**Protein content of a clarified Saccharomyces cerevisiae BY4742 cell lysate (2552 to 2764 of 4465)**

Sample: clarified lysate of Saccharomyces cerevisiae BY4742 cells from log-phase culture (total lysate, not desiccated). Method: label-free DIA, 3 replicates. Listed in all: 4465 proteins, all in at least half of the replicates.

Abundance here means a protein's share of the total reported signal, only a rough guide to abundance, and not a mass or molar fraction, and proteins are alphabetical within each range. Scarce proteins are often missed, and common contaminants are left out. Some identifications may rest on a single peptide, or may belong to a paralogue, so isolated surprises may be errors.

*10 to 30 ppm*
ACK1; AIM46; ALT2; AMS1; ATG14; ATP17; BAP2; BCH2; BET4; BNI4; BOL2; BUD13; BUD2; BYE1; CAK1; CBP3; CCH1; CEM1; CHL4; CMC2; CNB1; COG5; CPT1; CST6; CTR86; CTT1; CUP2.
CUS1; CWC27; DNF2; DPB3; EMC1; ERV1; ERV2; ERV29; FAD1; FAT1; FLC1; FLC2; FMP40; FOL3; FUB1; FYV8; FZF1; GAB1; GCN5; GDB1; GGC1; GID8; GTR2; GYL1; HER1; HMG1; HOS2.
HSF1; HSH155; HYM1; IDS2; IFA38; IML2; IMP2'; IRA1; KAP120; LAA1; LOT6; LRO1; MAK31; MAM3; MBP1; MCM1; MCX1; MDM38; MET2; MGM1; MIC10; MOB1; MPH1; MPM1; MRC1; MRP13; MRP20.
MRP4; MRPL23; MRPL4; MRPL9; MSF1; MTF1; NAM9; NEO1; NIT2; NMD2; NSG1; NUT2; OCA6; OTU1; PCF11; PDE2; PDP3; PEF1; PEX30; PGD1; PHB2; PMC1; PMD1; PMT3; PMT4; POL32; POM34.
POS5; PPA2; PPG1; PPM2; PRP2; PRP21; PRP24; PRR1; PSP1; PSR1; PTC1; PTP1; PUF2; PXL1; PXP1; QCR6; QCR7; QDR3; RAD53; RAV2; RCY1; RDS3; RGP1; RHO2; RIM20; ROD1; RPC25.
RRD1; RTR1; SAF1; SBH1; SDS3; SEC15; SFL1; SHQ1; SLS1; SMY1; SNA3; SNF12; SNF2; SNP1; SOG2; SPC110; SPC42; SPC98; SPT3; SPT4; SRB4; SRN2; SRO7; SSK2; STE50; STP22; STT4.
STU1; SWC4; SWH1; SYF2; TAF9; TDA4; TDA9; TFB1; TFB5; TFB6; TFC4; THI20; TOF1; TVP38; TY1A-MR1; UBC8; UBX7; UPS1; VIR1; VMA9; VPS15; VPS53; VPS9; WSC2; YAP1802; YBP2; YCR043C.
YCS4; YGR021W; YGR122W; YGR126W; YGR237C; YGR250C; YGR283C; YHC1; YHR122W; YIP5; YJU2; YJU3; YLR345W; YLR361C-A; YLR407W; YLR460C; YMC1; YOR1; YPQ1; YPT10; YPT32; YTA12; YTH1; YUH1.